# ERP29 – Endoplasmic reticulum resident protein 29 in Cavia porcellus [H0VH33]

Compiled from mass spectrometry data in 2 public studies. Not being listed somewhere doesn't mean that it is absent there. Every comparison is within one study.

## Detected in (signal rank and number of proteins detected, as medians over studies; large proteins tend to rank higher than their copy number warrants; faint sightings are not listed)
- cochlea; no. 220 of 1300 (1 study)
- choroid; no. 570 of 6700 (1 study)
- sclera; no. 620 of 6100 (1 study)
- retina; no. 1000 of 6600 (1 study)